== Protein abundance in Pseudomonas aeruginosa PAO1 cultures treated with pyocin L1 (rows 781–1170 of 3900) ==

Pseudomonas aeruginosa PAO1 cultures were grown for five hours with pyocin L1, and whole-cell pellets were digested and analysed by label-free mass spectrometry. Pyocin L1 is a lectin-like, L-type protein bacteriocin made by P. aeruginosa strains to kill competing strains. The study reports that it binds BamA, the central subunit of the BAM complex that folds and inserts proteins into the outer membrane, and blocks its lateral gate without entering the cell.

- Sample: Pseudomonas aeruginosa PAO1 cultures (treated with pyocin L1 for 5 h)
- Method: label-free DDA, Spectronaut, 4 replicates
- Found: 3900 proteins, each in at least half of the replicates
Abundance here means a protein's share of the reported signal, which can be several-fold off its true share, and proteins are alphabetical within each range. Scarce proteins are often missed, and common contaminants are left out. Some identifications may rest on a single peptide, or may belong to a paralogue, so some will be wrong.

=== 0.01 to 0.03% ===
acsA2 (Acetyl-coenzyme A synthetase 2); ahpF (Alkyl hydroperoxide reductase subunit F); alaS (Alanine--tRNA ligase); alr (Alanine racemase, biosynthetic); ambB (AMB antimetabolite synthetase AmbB); ambC (AmbC); ambD (AmbD); amiB (N-acetylmuramoyl-L-alanine amidase); apaG (Protein ApaG); apeB (Probable M18 family aminopeptidase 2); apt (Adenine phosphoribosyltransferase); argA (Amino-acid acetyltransferase); argB (Acetylglutamate kinase); aruH (Arginine--pyruvate transaminase AruH); aspA (Aspartate ammonia-lyase); braF (High-affinity branched-chain amino acid transport ATP-binding protein BraF); cbrB (Two-component response regulator CbrB); chpA (histidine kinase).
clpP1 (ATP-dependent Clp protease proteolytic subunit 1); cmaX (Divalent cation transporter CmaX); coaC (Coenzyme A biosynthesis bifunctional protein CoaBC); cobW (Zinc chaperone CobW); codA (Cytosine deaminase); coxB (Cytochrome c oxidase subunit 2); cpo (Chloroperoxidase); csrA (Translational regulator CsrA); cysP (Thiosulfate-binding protein); dapF (Diaminopimelate epimerase); darP (Dual-action ribosomal maturation protein DarP); dbpA (RNA helicase DbpA); dctD (C4-dicarboxylate transport transcriptional regulatory protein DctD); ddlA (D-alanine--D-alanine ligase A); deaD (ATP-dependent RNA helicase DeaD); def (Peptide deformylase); der (GTPase Der); dnaA (Chromosomal replication initiator protein DnaA).
dsbC (Thiol:disulfide interchange protein); dxs (1-deoxy-D-xylulose-5-phosphate synthase); eco (Ecotin); epd (Erythrose-4-phosphate dehydrogenase); estA (Esterase EstA); fabZ (3-hydroxyacyl-[acyl-carrier-protein] dehydratase FabZ); fdhA (Glutathione-independent formaldehyde dehydrogenase); fimW (Cyclic-di-GMP receptor FimW); fleN (Antiactivator FleN); fliD (B-type flagellar hook-associated protein 2); fmt (Methionyl-tRNA formyltransferase); folP (Dihydropteroate synthase); fruI (phosphoenolpyruvate--protein phosphotransferase); fruR (Fructose transport system repressor FruR); ftsE (Cell division ATP-binding protein FtsE); ftsY (Signal recognition particle receptor FtsY); gdhA (Glutamate dehydrogenase); ggt (Glutathione hydrolase proenzyme).
glmM (Phosphoglucosamine mutase); gloA (Lactoylglutathione lyase); glpR (Glycerol-3-phosphate regulon repressor); gmk (Guanylate kinase); grpE (Protein GrpE); gshA (Glutamate--cysteine ligase); hemF (Oxygen-dependent coproporphyrinogen-III oxidase); hemH (Ferrochelatase); hemN (Oxygen-independent coproporphyrinogen III oxidase); hfq (RNA-binding protein Hfq); hisB (Imidazoleglycerol-phosphate dehydratase); hisC2 (Histidinol-phosphate aminotransferase 2); hisF1 (Imidazole glycerol phosphate synthase subunit hisF1); hisH1 (Imidazole glycerol phosphate synthase subunit HisH 1); hisH2 (Imidazole glycerol phosphate synthase subunit HisH 2); hitA (Ferric iron-binding periplasmic protein HitA); hldD (ADP-L-glycero-D-manno-heptose-6-epimerase); hmp (Flavohemoprotein).
hpaB (4-hydroxyphenylacetate 3-monooxygenase oxygenase component); hpcC (5-carboxy-2-hydroxymuconate semialdehyde dehydrogenase); ihfB (Integration host factor subunit beta); ilvI (Acetolactate synthase); iscA (Iron-binding protein IscA); ispE (4-diphosphocytidyl-2-C-methyl-D-erythritol kinase); ispF (2-C-methyl-D-erythritol 2,4-cyclodiphosphate synthase); ispH (4-hydroxy-3-methylbut-2-enyl diphosphate reductase); kdsD (Arabinose 5-phosphate isomerase KdsD); ldh (Leucine dehydrogenase); lepA (Elongation factor 4); lepB (Signal peptidase I); leuA (2-isopropylmalate synthase); leuB (3-isopropylmalate dehydrogenase); ligA (DNA ligase); lnt (Apolipoprotein N-acyltransferase); lolB (Outer-membrane lipoprotein LolB); lptH (Lipopolysaccharide export system protein LptH).
lpxD (UDP-3-O-acylglucosamine N-acyltransferase); lrp (Leucine-responsive regulatory protein); lysA (Diaminopimelate decarboxylase); mcpN (Methyl-accepting chemotaxis protein McpN); mdcA (Malonate decarboxylase alpha subunit); mdcE (Malonate decarboxylase gamma subunit); metH (Methionine synthase); metY (Homocysteine synthase); mexI (Probable Resistance-Nodulation-Cell Division (RND) efflux transporter); mfd (Transcription-repair-coupling factor); minC (Probable septum site-determining protein MinC); minE (Cell division topological specificity factor); mnmA (tRNA-specific 2-thiouridylase MnmA); moeA2 (Molybdopterin molybdenumtransferase); mpl (UDP-N-acetylmuramate--L-alanyl-gamma-D-glutamyl-meso-2,6-diaminoheptandioate ligase); mrcA (Penicillin-binding protein 1A); mscL (Large-conductance mechanosensitive channel); mtnB (Methylthioribulose-1-phosphate dehydratase).
mutL (DNA mismatch repair protein MutL); nadC (Nicotinate-nucleotide pyrophosphorylase [carboxylating]); nadK (NAD kinase); ndh (NADH dehydrogenase); nmoA (Nitronate monooxygenase); nosZ (Nitrous-oxide reductase); nqrC (Na(+)-translocating NADH-quinone reductase subunit C); nrdJa (Vitamin B12-dependent ribonucleotide reductase); nrdJb (ribonucleoside-diphosphate reductase); ntrC (DNA-binding transcriptional regulator NtrC); nuoL (NADH-quinone oxidoreductase subunit L); opgH (Glucans biosynthesis glucosyltransferase H); oprC (Copper transport outer membrane porin OprC); PA0020 (LysM domain-containing protein); PA0027 (PpiC domain-containing protein); PA0045 (Curli production assembly/transport component CsgG); PA0068 (YheV family metal-binding protein); PA0071 (Sulfatase-modifying factor enzyme domain-containing protein).
PA0078 (OmpA-like domain-containing protein); PA0080 (Type VI secretion system lipoprotein TssJ); PA0156 (Probable Resistance-Nodulation-Cell Division (RND) efflux membrane fusion protein); PA0157 (Probable Resistance-Nodulation-Cell Division (RND) efflux membrane fusion protein); PA0179 (Probable two-component response regulator); PA0277 (Peptidase M48 domain-containing protein); PA0317 (FAD-binding PCMH-type domain-containing protein); PA0335 (Histidinol-phosphatase); PA0372 (Probable zinc protease); PA0387 (dITP/XTP pyrophosphatase); PA0388 (DUF4426 domain-containing protein); PA0429 (Nucleotide-diphospho-sugar transferase); PA0462 (Putative ATP-dependent zinc protease domain-containing protein); PA0473 (Probable glutathione S-transferase); PA0508 (Probable acyl-CoA dehydrogenase); PA0534 (FAD dependent oxidoreductase domain-containing protein); PA0558 (Methyltransferase type 11 domain-containing protein); PA0569 (SMI1/KNR4 family protein).
PA0571 (DUF4375 domain-containing protein); PA0653 (OsmC family protein); PA0659 (DUF805 domain-containing protein); PA0758 (HDOD domain-containing protein); PA0759 (Folate-binding protein); PA0832 (Metallo-beta-lactamase domain-containing protein); PA0838 (Glutathione peroxidase); PA0946 (DUF2066 domain-containing protein); PA0959 (HIT domain-containing protein); PA1023 (Probable short-chain dehydrogenase); PA1033 (Probable glutathione S-transferase); PA1068 (Probable heat shock protein (Hsp90 family)); PA1171 (Probable transglycolase); PA1202 (Probable hydrolase); PA1204 (NAD(P)H-dependent FMN reductase PA1204); PA1323 (DUF883 domain-containing protein); PA1341 (Amino acid ABC transporter membrane protein); PA1458 (Chemotaxis protein CheA).
PA1462 (Probable plasmid partitioning protein); PA1494 (Mucoidy inhibitor MuiA); PA1550 (FixH family protein); PA1576 (Probable 3-hydroxyisobutyrate dehydrogenase); PA1579 (Uncharacterized protein PA1579); PA1623 (Glutathione S-transferase); PA1646 (Probable chemotaxis transducer); PA1662 (Probable ClpA/B-type protease); PA1742 (Probable amidotransferase); PA1745 (Lipoprotein); PA1748 (Probable enoyl-CoA hydratase/isomerase); PA1755 (Glutaredoxin); PA1784 (Alginate lyase 2 domain-containing protein); PA1829 (Aminoglycoside phosphotransferase domain-containing protein); PA1874 (Bacterial Ig domain-containing protein); PA1880 (Probable oxidoreductase); PA1941 (Cytochrome c domain-containing protein); PA1969 (Peptidase inhibitor I78 family protein).
PA2044 (Cysteine protease); PA2108 (Probable decarboxylase); PA2119 (Alcohol dehydrogenase (Zn-dependent)); PA2190 (Glucose starvation-inducible protein B); PA2252 (Probable AGCS sodium/alanine/glycine symporter); PA2265 (Gluconate dehydrogenase); PA2275 (Probable alcohol dehydrogenase (Zn-dependent)); PA2317 (Probable oxidoreductase); PA2330 (Acyl-CoA dehydrogenase/oxidase N-terminal domain-containing protein); PA2345 (FAD/NAD(P)-binding domain-containing protein); PA2367 (Type VI secretion system tube protein Hcp); PA2378 (Probable aldehyde dehydrogenase); PA2462 (Filamentous haemagglutinin FhaB/tRNA nuclease CdiA-like TPS domain-containing protein); PA2483 (Luciferase-like domain-containing protein); PA2530 (Metalloprotease TldD/E C-terminal domain-containing protein); PA2536 (Probable phosphatidate cytidylyltransferase); PA2540 (Bifunctional alpha/beta hydrolase/class I SAM-dependent methyltransferase); PA2557 (Probable AMP-binding enzyme).
PA2562 (RcnB family protein); PA2573 (Probable chemotaxis transducer); PA2691 (FAD/NAD(P)-binding domain-containing protein); PA2725 (Probable chaperone); PA2732 (type I site-specific deoxyribonuclease); PA2737 (HTH merR-type domain-containing protein); PA2764 (AB hydrolase-1 domain-containing protein); PA2770 (Uncharacterized isomerase PA2770); PA2800 (VacJ family lipoprotein); PA2813 (Probable glutathione S-transferase); PA2828 (alanine transaminase); PA2831 (Peptidase M14 carboxypeptidase A domain-containing protein); PA2871 (Acyl-CoA thioesterase II); PA2897 (Probable transcriptional regulator); PA2993 (FAD:protein FMN transferase); PA3042 (Uncharacterized protein); PA3110 (SPOR domain-containing protein); PA3123 (RidA family protein).
PA3189 (Probable permease of ABC sugar transporter); PA3202 (YCII-related domain-containing protein); PA3214 (ABC-type transport auxiliary lipoprotein component domain-containing protein); PA3225 (Probable transcriptional regulator); PA3228 (Probable ATP-binding/permease fusion ABC transporter); PA3295 (Probable HIT family protein); PA3317 (Outer membrane lipoprotein); PA3331 (Cytochrome P450); PA3335 (Class I SAM-dependent methyltransferase); PA3353 (Pilus assembly protein PilZ); PA3356 (GS catalytic domain-containing protein); PA3435 (Uncharacterized protein PA3435); PA3455 (Polyphosphate:AMP phosphotransferase); PA3460 (Probable acetyltransferase); PA3461 (Osmoprotectant NAGGN system M42 family peptidase); PA3466 (Probable ATP-dependent RNA helicase); PA3483 (DUF4349 domain-containing protein); PA3567 (Zinc-type alcohol dehydrogenase-like protein).
PA3602 (Glutamate synthase domain-containing protein); PA3615 (AMP nucleosidase); PA3618 (Nicotinamide-nucleotide amidohydrolase PncC); PA3628 (S-formylglutathione hydrolase); PA3641 (Probable amino acid permease); PA3664 (ArsC family reductase); PA3690 (Probable metal-transporting P-type ATPase); PA3696 (TIGR00266 family protein); PA3728 (AAA family ATPase); PA3732 (DUF2170 family protein); PA3753 (Uncharacterized protein PA3753); PA3795 (Probable oxidoreductase); PA3798 (Probable aminotransferase); PA3801 (Ancillary SecYEG translocon subunit); PA3836 (ABC transporter substrate-binding protein); PA3838 (Probable ATP-binding component of ABC transporter); PA3846 (Isochorismatase-like domain-containing protein); PA3852 (GST N-terminal domain-containing protein).
PA3856 (SnoaL-like domain-containing protein); PA3958 (Endonuclease/exonuclease/phosphatase domain-containing protein); PA3965 (Probable transcriptional regulator); PA3981 (PhoH-like protein); PA3992 (Lytic murein transglycosylase); PA4017 (Oxidoreductase); PA4061 (Probable thioredoxin); PA4079 (Probable dehydrogenase); PA4129 (DUF934 domain-containing protein); PA4132 (HTH gntR-type domain-containing protein); PA4135 (Probable transcriptional regulator); PA4163 (Amidase domain-containing protein); PA4180 (Probable acetolactate synthase large subunit); PA4286 (BPL/LPL catalytic domain-containing protein); PA4308 (AAA+ ATPase domain-containing protein); PA4317 (Transmembrane protein); PA4362 (Saccharopine dehydrogenase NADP binding domain-containing protein); PA4440 (Thioesterase domain-containing protein).
PA4445 (GTP cyclohydrolase 1 type 2 homolog); PA4453 (Toluene tolerance protein); PA4454 (Mce/MlaD domain-containing protein); PA4455 (Intermembrane phospholipid transport system permease protein MlaE); PA4465 (Nucleotide-binding protein PA4465); PA4475 (CN hydrolase domain-containing protein); PA4496 (Probable binding protein component of ABC transporter); PA4500 (Dipeptide-binding protein); PA4558 (Peptidyl-prolyl cis-trans isomerase); PA4579 (DUF4105 domain-containing protein); PA4615 (Flavodoxin/ferredoxin--NADP reductase); PA4620 (2Fe-2S ferredoxin-type domain-containing protein); PA4636 (Phospholipid/glycerol acyltransferase domain-containing protein); PA4673.15 (Protein kinase domain-containing protein); PA4673.16 (Protein kinase domain-containing protein); PA4686 (Chromosome partitioning protein ParA); PA4689 (Mce/MlaD domain-containing protein); PA4717 (Neutral zinc metallopeptidase).
PA4722 (Aminotransferase); PA4735 (DUF748 domain-containing protein); PA4961 (Histidine kinase); PA4966 (Phytase-like domain-containing protein); PA4991 (Probable FAD-dependent oxidoreductase PA4991); PA4992 (NADP-dependent oxidoreductase domain-containing protein); PA5004 (Probable glycosyl transferase); PA5028 (AAA domain-containing protein); PA5061 (Poly(3-hydroxyalkanoate) granule-associated protein PhaI); PA5076 (Probable binding protein component of ABC transporter); PA5113 (DUF3999 domain-containing protein); PA5130 (Rhodanese domain-containing protein); PA5190 (Probable nitroreductase); PA5209 (CYTH domain-containing protein); PA5220 (Uncharacterized protein); PA5301 (Probable transcriptional regulator); PA5446 (DUF1127 domain-containing protein); PA5475 (Acetyltransferase PA5475).
PA5505 (Probable TonB-dependent receptor); panC (Pantothenate synthetase); parE (DNA topoisomerase 4 subunit B); pchG (Pyochelin biosynthetic protein PchG); pctB (Methyl-accepting chemotaxis protein PctB); pepP (Aminopeptidase P); pfpI (Protease PfpI); pgi (Glucose-6-phosphate isomerase); pheA (Bifunctional chorismate mutase/prephenate dehydratase); pheS (Phenylalanine--tRNA ligase alpha subunit); phnA (Anthranilate synthase component 1, pyocyanine specific); phzD1/phzD2 (Phenazine biosynthesis protein PhzD1); pilH (Protein PilH); pilM (Type IV pilus inner membrane component PilM); pilN (Type IV pilus inner membrane component PilN); pilO (Type IV pilus inner membrane component PilO); pilP (Type IV pilus inner membrane component PilP); pilY1 (Type IV pilus biogenesis factor PilY1).
pilZ (Type 4 fimbrial biogenesis protein PilZ); pncB1 (Nicotinate phosphoribosyltransferase 1); potA (Spermidine/putrescine import ATP-binding protein PotA); ppc (Phosphoenolpyruvate carboxylase); ppgL (Periplasmic gluconolactonase, PpgL); ppx (Exopolyphosphatase); pqsE (2-aminobenzoylacetyl-CoA thioesterase); prfA (Peptide chain release factor 1); prfB (Peptide chain release factor 2); psd (Phosphatidylserine decarboxylase proenzyme); psrA (Transcriptional regulator PsrA); pth (Peptidyl-tRNA hydrolase); ptsP (phosphoenolpyruvate--protein phosphotransferase); purK (N5-carboxyaminoimidazole ribonucleotide synthase); purU1 (Formyltetrahydrofolate deformylase); pxpA3 (5-oxoprolinase subunit A 3); pyrD (Dihydroorotate dehydrogenase (quinone)); pyrF (Orotidine 5'-phosphate decarboxylase).
pyrR (Bifunctional protein PyrR); rapA (RNA polymerase-associated protein RapA); rbfA (Ribosome-binding factor A); rbsR (Ribose operon repressor RbsR); rhlB (ATP-dependent RNA helicase RhlB); ribD (Riboflavin biosynthesis protein RibD); rimK (Probable alpha-L-glutamate ligase); rluB (Ribosomal large subunit pseudouridine synthase B); rluC (Ribosomal large subunit pseudouridine synthase C); rpmJ (Large ribosomal subunit protein bL36A); rpoN (RNA polymerase sigma-54 factor); rpoS (RNA polymerase sigma factor RpoS); rsmH (Ribosomal RNA small subunit methyltransferase H); ruvA (Holliday junction branch migration complex subunit RuvA); sbcB (Exodeoxyribonuclease I); sdhC (Succinate dehydrogenase cytochrome b556 subunit); sdhD (Succinate dehydrogenase hydrophobic membrane anchor subunit); secF (Protein translocase subunit SecF).
senC (SenC); smc (Chromosome partition protein Smc); soj (Chromosome partitioning protein Soj); speC (ornithine decarboxylase); spoOJ (Probable chromosome-partitioning protein ParB); spoT (guanosine-3',5'-bis(diphosphate) 3'-diphosphatase); spuB (Probable glutamine synthetase); spuE (Spermidine-binding periplasmic protein SpuE); sstT (Serine/threonine transporter SstT); suhB (Nus factor SuhB); tagJ (Type VI secretion system accessory component TagJ); tgt (Queuine tRNA-ribosyltransferase); trkA (Trk system potassium uptake protein TrkA); trpA (Tryptophan synthase alpha chain); truB (tRNA pseudouridine synthase B); trxB2 (Thioredoxin reductase); tse4 (Toxin protein Tse4); ubiG (Ubiquinone biosynthesis O-methyltransferase).
ung (Uracil-DNA glycosylase); uup (ATP-binding protein Uup); uvrA (UvrABC system protein A); uvrD (DNA 3'-5' helicase); vgrG1a (Type VI secretion system spike protein VgrG1a); vgrG1b (Type VI secretion system spike protein VgrG1b); waaF (lipopolysaccharide heptosyltransferase II); wbpM (Nucleotide sugar epimerase/dehydratase WbpM); xenB (Xenobiotic reductase); xpt (Xanthine phosphoribosyltransferase); xthA (Exodeoxyribonuclease III); znuC (Zinc import ATP-binding protein ZnuC).